Title: NMNAT1 – Nicotinamide/nicotinic acid mononucleotide adenylyltransferase 1 in Homo sapiens (entries 1 to 235 of 470)

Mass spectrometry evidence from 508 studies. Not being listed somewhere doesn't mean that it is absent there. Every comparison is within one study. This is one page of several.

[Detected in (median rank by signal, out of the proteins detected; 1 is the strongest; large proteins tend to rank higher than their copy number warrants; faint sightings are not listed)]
- metastatic pancreatic ductal adenocarcinoma tumor	no. 780 of 7000 (1 study)
- lung microvascular endothelial cells	no. 1000 of 4600 (1 study)
- iPSC-derived macrophages	no. 1500 of 7200 (2 studies, 1000 to 1900)
- IMR-90 cells	no. 1500 of 7500 (1 study)
- TIG-3 cells	no. 1600 of 6700 (1 study)
- colorectal tumor	no. 1800 of 8000 (2 studies, 1400 to 2200)
- mammary xenograft tumor (Homo sapiens with Mus musculus)	no. 1900 of 8100 (1 study)
- prostate tumor orthograft (Homo sapiens with Mus musculus)	no. 1200 of 3000 (1 study)
- olfactory mucosa	no. 1300 of 3300 (1 study)
- SaOS-2 cells	no. 1700 of 5400 (2 studies, 970 to 2500)
- iPSC-derived cardioids	no. 1600 of 4600 (1 study)
- leukemic stem/progenitor cells	no. 2100 of 7800 (1 study)
- HEL cells	no. 1800 of 5500 (1 study)
- KM12 cells	no. 1800 of 5500 (2 studies, 1400 to 2300)
- mobilized peripheral blood CD34+ cells	no. 2300 of 8300 (1 study)
- adrenal gland	no. 1900 of 5600 (2 studies, 1700 to 2000)
- VL-17A cells	no. 2000 of 6100 (1 study)
- iPSC-derived cardiomyocytes	no. 2000 of 6000 (5 studies, 1500 to 4900)
- H1299 cells	no. 2000 of 5900 (2 studies, 1800 to 2100)
- HMy2.C1R cells	no. 2300 of 7700 (1 study)
- intermediate monocytes	no. 1700 of 4100 (1 study)
- SK-MEL-28 cells	no. 2200 of 7000 (2 studies, 1900 to 2400)
- type 2 skeletal muscle fibers	no. 1100 of 1900 (1 study)
- HCA2 fibroblasts	no. 1200 of 2000 (1 study)
- hESC-derived organoids	no. 2300 of 7200 (1 study)
- iPSC-derived endothelial cells	no. 2300 of 6700 (1 study)
- cardiac organoids	no. 2000 of 5200 (2 studies, 1700 to 2400)
- Flp-In T-REx 293 cells	no. 2600 of 8300 (1 study)
- MFM223 and MDA-MB-231 cells	no. 2400 of 6900 (1 study)
- urothelial cells	no. 2500 of 7500 (1 study)
- urothelial cells (Homo sapiens with BK polyomavirus)	no. 2500 of 7500 (1 study)
- proximal tubular epithelial cells	no. 2400 of 6400 (1 study)
- LGG275 astrocytoma cells	no. 2200 of 5300 (1 study)
- acute myeloid leukemia cells	no. 2000 of 4300 (1 study)
- cultured adipocytes	no. 2300 of 6000 (1 study)
- cartilage chondrocytes	no. 1700 of 3100 (1 study)
- skin tumor	no. 2400 of 6500 (1 study)
- lung adenocarcinoma cells	no. 2600 of 7100 (2 studies, 2000 to 3200)
- T24 cells	no. 2700 of 7700 (2 studies, 2700 to 2800)
- C3A cells	no. 1800 of 3400 (1 study)
- cancer-associated fibroblasts	no. 2600 of 6700 (2 studies, 1800 to 3400)
- LPS141 cells	no. 2600 of 6600 (1 study)
- neutrophils	no. 1700 of 3000 (3 studies, 1600 to 2300)
- HepaRG cells	no. 1600 of 2400 (1 study)
- melanoma cells	no. 2800 of 7400 (1 study)
- iPSC-derived microglia	no. 2600 of 6700 (2 studies, 2300 to 2900)
- KM12C cells	no. 2600 of 6800 (1 study)
- HBLAK cells	no. 1600 of 2400 (1 study)
- germinal vesicle oocytes	no. 2500 of 6000 (1 study)
- HMC3 cells	no. 2900 of 8200 (1 study)
- mesangial cells	no. 2700 of 6800 (1 study)
- GP2d cells	no. 2600 of 6200 (1 study)
- stratum corneum	no. 1900 of 3500 (1 study)
- JeKo-1 cells	no. 2400 of 5500 (1 study)
- OVCAR-3 cells	no. 3000 of 8700 (2 studies, 2800 to 3200)
- iPSC-derived astrocytes	no. 2700 of 6800 (2 studies, 2000 to 3400)
- microglia	no. 2800 of 7200 (1 study)
- chronic lymphocytic leukemia cells	no. 2100 of 3800 (3 studies, 2000 to 2500)
- blood neutrophils	no. 2000 of 3700 (6 studies, 1400 to 2600)
- BT-549 cells	no. 2800 of 7000 (3 studies, 2300 to 3200)
- OECM-1 cells	no. 2800 of 6700 (1 study)
- jejunal enterocytes	no. 2700 of 6200 (1 study)
- ARPE-19 cells	no. 2800 of 6600 (2 studies, 2200 to 3300)
- pancreas	no. 2700 of 6200 (3 studies, 1700 to 2800)
- dermal microvascular endothelial cells	no. 2800 of 6700 (2 studies, 2700 to 3000)
- skeletal muscle	no. 2400 of 4600 (2 studies, 2000 to 2700)
- RC-K8 cells	no. 3100 of 7800 (1 study)
- iPSC-derived cardiac cells	no. 2900 of 6800 (1 study)
- KYSE-270 cells	no. 3200 of 8300 (1 study)
- HFFF-TERT fibroblasts (Homo sapiens with human cytomegalovirus)	no. 2700 of 5800 (1 study)
- pancreatic tumor epithelium	no. 2000 of 3200 (1 study)
- kidney tubular epithelial cells	no. 3400 of 9200 (1 study)
- NCI-H1568 cells	no. 3000 of 7200 (1 study)
- cerebral organoids	no. 3000 of 7200 (4 studies, 2700 to 4200)
- Hs 578T cells	no. 2700 of 5800 (1 study)
- primary hepatocytes	no. 2600 of 5400 (2 studies, 2400 to 2800)
- Ishikawa cells	no. 3000 of 6800 (1 study)
- LM2 cells	no. 3100 of 7400 (1 study)
- adipocytes	no. 2000 of 3000 (1 study)
- U-87 MG cells	no. 3200 of 7900 (2 studies, 2400 to 4000)
- AML blasts	no. 2700 of 5800 (2 studies, 2600 to 2900)
- peripheral blood leukocytes	no. 2300 of 4100 (1 study)
- HepG2 cells	no. 3200 of 7400 (14 studies, middle half 2400 to 3400)
- glioblastoma primary cells	no. 2100 of 3200 (1 study)
- pancreatic tumor	no. 3300 of 8200 (2 studies, 2600 to 4000)
- HUVEC-CS cells	no. 2800 of 5900 (1 study)
- SU.86.86 cells	no. 3300 of 7900 (1 study)
- cancer cell lines	no. 3100 of 6900 (2 studies, 2100 to 4000)
- prostate cancer cells	no. 3600 of 9600 (1 study)
- placenta barrier model	no. 3100 of 7000 (1 study)
- SW1463 cells	no. 3400 of 8600 (1 study)
- VCaP cells	no. 3100 of 7100 (1 study)
- cervical squamous cell carcinoma cells	no. 3000 of 6300 (1 study)
- renal proximal tubular epithelial cells	no. 3200 of 7500 (1 study)
- craniopharyngioma	no. 2700 of 5300 (1 study)
- EBC-1 cells	no. 3200 of 7100 (1 study)
- NALM-6 cells	no. 3400 of 8100 (1 study)
- retinal pigment epithelium	no. 3200 of 7100 (1 study)
- cholangiocytes	no. 3300 of 7500 (1 study)
- peripheral blood leukemia cells	no. 2900 of 5600 (3 studies, 2600 to 3000)
- epidermis of skin equivalent	no. 2300 of 3700 (1 study)
- SNU-387 cells	no. 3100 of 6300 (2 studies, 2700 to 3400)
- AML cells	no. 2900 of 5800 (4 studies, 2200 to 3600)
- liver	no. 2700 of 4900 (9 studies, middle half 2300 to 3100)
- jejunal mucosa	no. 3100 of 6400 (1 study)
- fibroblasts (Homo sapiens with human cytomegalovirus)	no. 3100 of 6600 (1 study)
- kidney	no. 2500 of 4200 (4 studies, 1600 to 2800)
- osteosarcoma cells	no. 3300 of 7100 (1 study)
- K562 cells	no. 3200 of 7000 (14 studies, middle half 2800 to 3800)
- CD4+CCR6+ T cells	no. 2700 of 5000 (1 study)
- T-ALL cells	no. 3400 of 7500 (1 study)
- peripheral blood AML blasts	no. 2900 of 5500 (1 study)
- renal proximal tubular epithelial cells (Homo sapiens with BK polyomavirus)	no. 3400 of 7500 (1 study)
- endothelial colony forming cells	no. 3600 of 8300 (1 study)
- KURAMOCHI cells	no. 2800 of 5100 (1 study)
- luminal progenitor cells	no. 3000 of 5800 (1 study)
- HT-29 cells	no. 3600 of 8300 (4 studies, 2700 to 5300)
- soleus muscle	no. 2400 of 3600 (1 study)
- NCI-H2030 cells	no. 3200 of 6200 (1 study)
- intestinal epithelial cell monolayers	no. 3000 of 5500 (1 study)
- H441 cells	no. 3600 of 7700 (2 studies, 3100 to 4000)
- breast	no. 3500 of 7300 (1 study)
- bone marrow mesenchymal stem cells	no. 3400 of 7100 (1 study)
- lymphoma cell lines	no. 3900 of 9100 (1 study)
- testis	no. 3100 of 5700 (1 study)
- A375 cells	no. 3500 of 7100 (2 studies, 2900 to 4000)
- myocardium	no. 3200 of 6000 (1 study)
- articular chondrocytes	no. 3500 of 7200 (1 study)
- limbal epithelial stem cells	no. 2700 of 4100 (1 study)
- breast tumor	no. 2800 of 4600 (3 studies, 2400 to 3400)
- U937 cells	no. 3500 of 6800 (2 studies, 3100 to 3800)
- MRC-5 cells (Homo sapiens with Simian adenovirus Y25 with Severe acute respiratory syndrome coronavirus 2)	no. 3200 of 5900 (1 study)
- synovial fibroblasts	no. 3200 of 6000 (1 study)
- MOLM-13 cells	no. 3700 of 7600 (2 studies, 3600 to 3800)
- THP-1 cells	no. 3300 of 6100 (5 studies, 1400 to 4300)
- DLD-1 cells	no. 3700 of 7800 (4 studies, 2700 to 4400)
- neurons	no. 3200 of 5800 (1 study)
- valve interstitial cells	no. 3700 of 7600 (1 study)
- hepatocytes	no. 3000 of 4800 (4 studies, 2300 to 3200)
- iPSC-derived dopaminergic neurons	no. 4000 of 8800 (1 study)
- 143B cells	no. 2900 of 4500 (1 study)
- osteoblasts	no. 3600 of 7100 (1 study)
- neural progenitor cells	no. 3500 of 6700 (2 studies, 3100 to 4000)
- iPSC-derived neuronal cells	no. 3800 of 7600 (1 study)
- SUM159PT cells	no. 3500 of 6800 (2 studies, 3300 to 3800)
- CD4+ T cells	no. 3800 of 7700 (2 studies, 3600 to 3900)
- 1BR3-hTERT cells	no. 3700 of 7400 (1 study)
- Huh7 cells (Homo sapiens with SARS coronavirus)	no. 3500 of 6500 (1 study)
- double-positive cells	no. 3300 of 5800 (1 study)
- granulosa cells	no. 3300 of 5700 (1 study)
- iPSC-derived midbrain dopaminergic neurons	no. 3600 of 6800 (2 studies, 3400 to 3700)
- peripheral blood mononuclear cells	no. 3300 of 5900 (3 studies, 1900 to 3900)
- synovial membrane	no. 3600 of 7000 (1 study)
- LS180 cells	no. 4500 of 11000 (1 study)
- HEK293T cells	no. 3800 of 7800 (11 studies, middle half 2700 to 4300)
- MCF10A cells	no. 3700 of 7300 (4 studies, 3300 to 4700)
- THP-1 macrophages	no. 3200 of 5500 (2 studies, 3100 to 3400)
- kidney cortex	no. 3400 of 6200 (1 study)
- RKO cells	no. 3700 of 7300 (3 studies, 3600 to 4800)
- AMO-1 cells	no. 3200 of 5300 (1 study)
- dermal fibroblasts	no. 3500 of 6400 (3 studies, 2900 to 4400)
- MIA PaCa-2 cells	no. 3600 of 6800 (5 studies, 3100 to 4500)
- cortical organoids	no. 3100 of 4900 (2 studies, 3000 to 3100)
- monocyte-derived macrophages	no. 3400 of 5800 (5 studies, 2300 to 3600)
- MM.1S cells	no. 3500 of 6400 (6 studies, 1900 to 3900)
- colon	no. 2900 of 4400 (3 studies, 2800 to 4200)
- colon mucosa	no. 3100 of 4900 (1 study)
- MEG-01 cells	no. 3800 of 7300 (2 studies, 3100 to 4500)
- skin fibroblasts	no. 3800 of 7300 (2 studies, 2300 to 5300)
- T cells	no. 2900 of 4300 (2 studies, 2400 to 3500)
- PEO1 cells	no. 3500 of 6300 (1 study)
- MRC-5 cells	no. 3400 of 5900 (1 study)
- iPSC-derived neural cells	no. 4100 of 8300 (1 study)
- PC-3 cells	no. 3800 of 7200 (6 studies, 3100 to 4700)
- neural stem cells	no. 4100 of 8400 (2 studies, 3500 to 4800)
- U1 cells (Homo sapiens with Human immunodeficiency virus 1)	no. 3600 of 6400 (1 study)
- Huh7 cells (Homo sapiens with Severe acute respiratory syndrome coronavirus 2)	no. 3500 of 5900 (2 studies, 2900 to 4100)
- EA.hy926 cells	no. 4000 of 7900 (2 studies, 4000 to 4100)
- MD55A3 cells	no. 4000 of 7700 (1 study)
- 22Rv1 cells	no. 3700 of 6300 (4 studies, 2800 to 4700)
- cultured cancer cells	no. 4200 of 8300 (1 study)
- bone marrow mesenchymal stromal cells	no. 3500 of 5800 (1 study)
- MDA-MB-231 cells	no. 3800 of 6800 (10 studies, middle half 3000 to 4100)
- HepAD38 cells	no. 3100 of 4400 (1 study)
- PANC-1 cells	no. 3900 of 7200 (4 studies, 3400 to 4200)
- H460 cells	no. 3700 of 6500 (1 study)
- choroid plexus organoids	no. 3700 of 6300 (1 study)
- iPSC-derived retinal pigment epithelium	no. 4000 of 7600 (1 study)
- U2OS cells	no. 4000 of 7400 (9 studies, middle half 3000 to 4500)
- SKOV3-IP1 cells	no. 3700 of 6300 (1 study)
- DAOY cells	no. 3900 of 7000 (1 study)
- RCC4 cells	no. 3700 of 6300 (1 study)
- induced neurons	no. 3900 of 6700 (2 studies, 3000 to 4700)
- BLM cells	no. 4100 of 7700 (1 study)
- LS174T cells	no. 3700 of 6000 (1 study)
- giant cell tumor of bone cells	no. 4000 of 7000 (1 study)
- colorectal adenoma	no. 3400 of 5200 (2 studies)
- N/TERT-1 keratinocytes	no. 3900 of 6900 (1 study)
- glioblastoma cells	no. 4000 of 7200 (3 studies, 2300 to 5400)
- skin	no. 3300 of 4800 (3 studies, 450 to 3600)
- OV231 cells	no. 4000 of 7200 (1 study)
- LNCaP AI cells	no. 3900 of 6700 (1 study)
- BT-474 cells	no. 4200 of 8000 (2 studies, 4200 to 4300)
- Ewing sarcoma cells	no. 4100 of 7300 (1 study)
- HUVEC	no. 4100 of 7500 (4 studies, 2700 to 5200)
- colon cancer cells	no. 3700 of 6100 (1 study)
- colorectal cancer organoids	no. 3800 of 6300 (2 studies, 3300 to 4300)
- Huh7 cells	no. 4200 of 7500 (8 studies, middle half 3700 to 4600)
- patient-derived tumoroids	no. 3900 of 6600 (1 study)
- HFFF-TERT fibroblasts (Homo sapiens with Human betaherpesvirus 5)	no. 4300 of 7800 (1 study)
- HFFF-TERT fibroblasts	no. 4000 of 6900 (2 studies, 3800 to 4200)
- SW480 cells	no. 4100 of 6900 (7 studies, 2400 to 5700)
- HFFF-TERT fibroblasts (Homo sapiens with Vaccinia virus)	no. 4100 of 6900 (2 studies, 4000 to 4200)
- MCF7 cells	no. 4200 of 7200 (11 studies, middle half 3400 to 4500)
- HT-1080 cells	no. 4600 of 8500 (2 studies, 3800 to 5300)
- liver metastasis	no. 4100 of 7000 (1 study)
- pancreatic islets	no. 3800 of 5800 (2 studies, 3000 to 4500)
- bronchial epithelial cells	no. 3700 of 5500 (1 study)
- TEX cells	no. 4100 of 6800 (1 study)
- tumor	no. 3900 of 6200 (1 study)
- DU145 cells	no. 3900 of 6200 (2 studies, 3800 to 4000)
- medulloblastoma	no. 4500 of 8200 (1 study)
- HAP1 cells	no. 4300 of 7400 (6 studies, 4100 to 5100)
- SH-SY5Y cells	no. 4700 of 8900 (4 studies, 4200 to 5500)
- HEK293 cells	no. 4300 of 7500 (14 studies, middle half 3800 to 4800)
- medulloblastoma tumor	no. 4500 of 8300 (1 study)
- HCT116 cells	no. 4200 of 7000 (12 studies, middle half 3700 to 4500)
- MCF7 and T47D cells	no. 4300 of 7400 (1 study)
- naive T cells	no. 3700 of 5400 (1 study)
- glioma stem cells	no. 4600 of 8500 (2 studies, 3800 to 5500)
- lentoid bodies	no. 4700 of 8700 (1 study)
- memory T cells	no. 3700 of 5500 (1 study)
- exocrine pancreas parenchyma	no. 3900 of 5900 (1 study)
- pericytes	no. 4100 of 6500 (1 study)
- KM12SM cells	no. 4100 of 6700 (1 study)